Calcium and integrin-binding protein 1 (CIB1) in Homo sapiens (entries 1 to 163 of 327)

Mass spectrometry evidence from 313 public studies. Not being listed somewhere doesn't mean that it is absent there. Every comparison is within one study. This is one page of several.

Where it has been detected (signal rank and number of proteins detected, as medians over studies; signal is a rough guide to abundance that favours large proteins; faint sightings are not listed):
• sputum	no. 200 of 960 (3 studies, 190 to 300)
• jejunal enteroids	no. 860 of 6700 (1 study)
• semen	no. 410 of 1300 (2 studies, 360 to 470)
• bile duct	no. 790 of 4600 (1 study)
• jejunal mucosa	no. 940 of 6400 (1 study)
• jejunal enterocytes	no. 950 of 6200 (1 study)
• air-liquid interface bronchial epithelial cultures (Homo sapiens with Rhinovirus C)	no. 530 of 1900 (1 study)
• seminal plasma	no. 340 of 780 (1 study)
• nasal epithelium ALI culture	no. 950 of 4300 (1 study)
• nasal epithelium ALI culture (Homo sapiens with Severe acute respiratory syndrome coronavirus 2)	no. 1100 of 4300 (1 study)
• intestinal epithelial cell monolayers	no. 1300 of 5500 (1 study)
• bronchoalveolar lavage fluid	no. 800 of 1900 (4 studies, 560 to 1300)
• intestinal organoid monolayers (Homo sapiens with microbial community)	no. 1500 of 6300 (1 study)
• OE33 cells	no. 1300 of 3700 (1 study)
• NCI-H292 cells	no. 970 of 2000 (1 study)
• OE19 cells	no. 1200 of 3200 (1 study)
• amniotic fluid	no. 920 of 1800 (1 study)
• ocular surface	no. 900 of 1600 (1 study)
• uterine fluid	no. 1100 of 2400 (1 study)
• intestine	no. 1100 of 2200 (1 study)
• OPM-2 cells	no. 2300 of 8100 (1 study)
• colon goblet cells	no. 2100 of 6800 (1 study)
• SW1463 cells	no. 2300 of 8600 (1 study)
• lung adenocarcinoma cells	no. 2100 of 7100 (2 studies, 1100 to 3200)
• H441 cells	no. 2200 of 7600 (3 studies, 2100 to 2800)
• DKFZ-BT40 cells	no. 1900 of 5600 (1 study)
• prostate	no. 1300 of 2500 (3 studies, 1100 to 1700)
• sperm	no. 1300 of 2600 (5 studies, 340 to 4400)
• NUGC-4 cells	no. 1300 of 2300 (1 study)
• blood	no. 1600 of 3400 (1 study)
• DKFZ-BT66 cells	no. 2000 of 5700 (1 study)
• thyroid	no. 1300 of 2200 (1 study)
• patient-derived tumoroids	no. 2200 of 6600 (1 study)
• breast tumor	no. 1700 of 3900 (4 studies, 700 to 2700)
• tear fluid	no. 1500 of 3100 (4 studies, 1400 to 2200)
• enteroids	no. 2300 of 6300 (1 study)
• Calu-3 cells (Homo sapiens with Severe acute respiratory syndrome coronavirus 2)	no. 2500 of 7400 (4 studies, 2200 to 4300)
• craniopharyngioma	no. 2100 of 5300 (1 study)
• neutrophils	no. 1600 of 3200 (3 studies, 1400 to 1700)
• CD4+ T cells	no. 2600 of 7700 (2 studies, 2500 to 2600)
• pancreatic tumor epithelium	no. 1700 of 3200 (1 study)
• adipose tissue mast cells	no. 1600 of 3000 (1 study)
• pancreas	no. 2400 of 6200 (3 studies, 2100 to 2500)
• Capan-2 cells	no. 2100 of 4900 (1 study)
• LNCaP cells	no. 2500 of 6300 (3 studies, 2400 to 3500)
• blood neutrophils	no. 1900 of 3900 (8 studies, middle half 1500 to 2100)
• pancreatic tumor	no. 2800 of 8200 (2 studies, 2100 to 3600)
• ABC-1 cells	no. 1800 of 3300 (1 study)
• hepatocyte-like cells	no. 1800 of 3300 (1 study)
• HPAF-II cells	no. 2000 of 3800 (2 studies, 1700 to 2200)
• colorectal cancer organoids	no. 2600 of 6300 (2 studies, 2200 to 3000)
• small airway	no. 1700 of 2600 (1 study)
• bronchial epithelial cells	no. 2000 of 3700 (1 study)
• gastric cancer cell lines	no. 2900 of 7500 (1 study)
• KMS-34 cells	no. 2300 of 4700 (1 study)
• colon organoids	no. 2900 of 7500 (1 study)
• HPAC cells	no. 2600 of 6100 (1 study)
• exocrine pancreas	no. 2600 of 5800 (2 studies, 2300 to 2900)
• lung	no. 2900 of 7300 (4 studies, 2200 to 3800)
• honeycomb cyst airway	no. 2000 of 3500 (1 study)
• MCF7 and T47D cells	no. 3000 of 7400 (1 study)
• liver metastasis	no. 2900 of 7000 (1 study)
• induced hepatocytes	no. 2700 of 5900 (1 study)
• MM.1S cells	no. 2600 of 5400 (7 studies, 1800 to 4000)
• iPSC-derived macrophages	no. 3400 of 9100 (1 study)
• Calu-3 cells	no. 3000 of 7400 (2 studies, 2200 to 3800)
• OVCAR-3 cells	no. 3300 of 8700 (2 studies, 1300 to 5300)
• MOLM-13 cells	no. 2200 of 3800 (1 study)
• BT-20 cells	no. 3300 of 8100 (1 study)
• microglia	no. 3100 of 7200 (1 study)
• low-density neutrophils	no. 2000 of 3100 (1 study)
• pleura	no. 2800 of 5500 (1 study)
• liver	no. 2900 of 6300 (2 studies, 960 to 4900)
• skin-derived mast cells	no. 2400 of 4100 (1 study)
• colorectal tumor	no. 2900 of 6100 (3 studies, 2500 to 4100)
• leukemic stem/progenitor cells	no. 3300 of 7800 (1 study)
• RC-K8 cells	no. 3300 of 7800 (1 study)
• pancreatic islets	no. 2900 of 5800 (2 studies, 2300 to 3500)
• U937 cells	no. 3100 of 6400 (3 studies, 2700 to 4300)
• Panc 10.05 cells	no. 2900 of 5500 (1 study)
• vertebra	no. 3000 of 5700 (1 study)
• hepatic progenitor cells	no. 2300 of 3400 (1 study)
• T cells	no. 2500 of 4200 (2 studies, 1900 to 3200)
• HT-1080 cells	no. 3700 of 8900 (1 study)
• exocrine pancreas parenchyma	no. 3000 of 5900 (1 study)
• MCF-7 cells	no. 3400 of 7600 (10 studies, middle half 3200 to 4900)
• esophagus	no. 2300 of 3400 (1 study)
• white matter	no. 2900 of 5200 (2 studies, 1500 to 4300)
• HL-60 cells	no. 3000 of 5500 (4 studies, 1400 to 4000)
• bone marrow plasma cells	no. 2700 of 4400 (2 studies, 1700 to 3600)
• ileum	no. 2400 of 3500 (1 study)
• colon mucosa	no. 2700 of 4600 (2 studies, 2700 to 2800)
• colorectal adenoma	no. 2900 of 5200 (2 studies, 2500 to 3300)
• lung tumor	no. 3300 of 6800 (2 studies, 3200 to 3500)
• OCI-AML3 cells	no. 2900 of 5200 (2 studies, 2600 to 3200)
• LS1034 cells	no. 3600 of 7900 (1 study)
• EBC-1 cells	no. 2900 of 5000 (2 studies, 1200 to 4500)
• 22Rv1 cells	no. 3200 of 6100 (2 studies, 2300 to 4100)
• peripheral blood AML blasts	no. 3100 of 5500 (1 study)
• colon	no. 3100 of 5600 (2 studies, 2700 to 3500)
• PC-3 cells	no. 3700 of 7700 (2 studies, 3600 to 3700)
• pancreatic duct-like organoids	no. 2700 of 4200 (1 study)
• ovarian carcinoma	no. 2800 of 4400 (1 study)
• HT-29 cells	no. 3800 of 8300 (4 studies, 2800 to 5400)
• mammary xenograft tumor (Homo sapiens with Mus musculus)	no. 3800 of 8100 (1 study)
• SU.86.86 cells	no. 3800 of 7900 (1 study)
• SK-N-BE(2) cells	no. 3700 of 7600 (1 study)
• monocyte-derived macrophages	no. 2800 of 4300 (3 studies, 1800 to 3900)
• HCT116 cells	no. 3600 of 7300 (10 studies, middle half 3500 to 4900)
• cancer cell lines	no. 3500 of 6600 (1 study)
• LS180 cells	no. 4500 of 11000 (1 study)
• Huh7 cells (Homo sapiens with SARS coronavirus)	no. 3500 of 6500 (1 study)
• skull	no. 3100 of 5100 (1 study)
• RPMI-8226 cells	no. 3500 of 6200 (2 studies, 2700 to 4200)
• NCI-H929 cells	no. 4100 of 8500 (1 study)
• transplanted colon organoids	no. 3000 of 4700 (1 study)
• K562 cells	no. 3700 of 7100 (11 studies, middle half 3200 to 4500)
• SKM-1 cells	no. 3500 of 6000 (1 study)
• pelvis	no. 3300 of 5400 (1 study)
• HepG2 cells	no. 3900 of 7500 (4 studies, 2200 to 5200)
• OCI-AML2 cells	no. 3300 of 5200 (2 studies, 2900 to 3700)
• ovarian tumor	no. 3900 of 7300 (3 studies, 3200 to 4400)
• pelvis bone marrow	no. 3400 of 5500 (1 study)
• SNU-C5 cells (Homo sapiens with Escherichia coli)	no. 4400 of 9100 (1 study)
• peripheral blood leukemia cells	no. 3400 of 5600 (2 studies, 3400 to 3500)
• AsPC-1 cells	no. 3800 of 6700 (1 study)
• UT-7 cells	no. 3500 of 5900 (1 study)
• SNU-C5 cells	no. 4200 of 8000 (1 study)
• tumor	no. 3700 of 6200 (1 study)
• peripheral blood mononuclear cells	no. 3700 of 6300 (3 studies, 3400 to 4100)
• prostate cancer organoids	no. 4000 of 7100 (1 study)
• PLB-985 cells	no. 3700 of 5900 (1 study)
• KG-1a cells	no. 3700 of 6000 (1 study)
• PEO1 cells	no. 3800 of 6300 (1 study)
• KYSE-270 cells	no. 4400 of 8300 (1 study)
• LP-1 cells	no. 4300 of 8100 (1 study)
• H460 cells	no. 3900 of 6500 (1 study)
• AML cells	no. 3900 of 6300 (2 studies, 3400 to 4300)
• OCI-Ly1 cells	no. 4300 of 7900 (1 study)
• mobilized peripheral blood CD34+ cells	no. 4400 of 8300 (1 study)
• PSN1 cells	no. 4600 of 8900 (1 study)
• Kasumi-1 cells	no. 3600 of 5200 (2 studies, 3100 to 4000)
• NCI-H1568 cells	no. 4200 of 7200 (1 study)
• TT cells	no. 4500 of 8100 (1 study)
• THP-1 macrophages	no. 3700 of 5600 (3 studies, 2700 to 4000)
• Mono-Mac-6 cells	no. 3900 of 6000 (1 study)
• colon cancer cells	no. 3900 of 6100 (1 study)
• A549 cells	no. 4400 of 7500 (7 studies, 3300 to 5200)
• pancreatic stroma	no. 3700 of 5300 (1 study)
• NCI-H2030 cells	no. 4500 of 7900 (1 study)
• prostate cancer cells	no. 5000 of 9600 (1 study)
• ME-1 cells	no. 3900 of 5800 (1 study)
• Hep3B2.1-7 cells	no. 4200 of 6600 (1 study)
• Huh7 cells	no. 4400 of 7500 (8 studies, middle half 3900 to 4600)
• VCaP cells	no. 4100 of 6300 (2 studies, 3200 to 5000)
• MM6 cells	no. 4000 of 5900 (1 study)
• kidney tubulointerstitium	no. 4300 of 6800 (1 study)
• COR-L24 cells	no. 4800 of 8500 (1 study)
• THP-1 macrophages (Homo sapiens with Vaccinia virus)	no. 4400 of 7200 (1 study)
• Ramos cells	no. 4300 of 6600 (1 study)
• embryonic stem cells	no. 4500 of 7200 (1 study)
• TEX cells	no. 4300 of 6800 (1 study)
• pancreatic neuroendocrine neoplasm	no. 4400 of 7000 (1 study)